CELE_Y105E8A.11 BolA-like protein 3 in Caenorhabditis elegans

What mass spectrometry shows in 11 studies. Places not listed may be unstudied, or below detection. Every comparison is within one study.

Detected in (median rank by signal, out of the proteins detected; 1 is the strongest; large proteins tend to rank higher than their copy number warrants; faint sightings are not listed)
* whole body [no. 1800 of 5100 (3 studies, 1300 to 3200)]
* whole animal [no. 2400 of 5000 (3 studies, 1700 to 3500)]
* whole organism [no. 2300 of 3800 (3 studies, 1200 to 2400)]
* young adult [no. 3100 of 5400 (1 study)]

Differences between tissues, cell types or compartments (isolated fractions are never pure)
* Caenorhabditis elegans; gonad vs intestine, tissue pooled from five worms: 4.6× lower (n=4)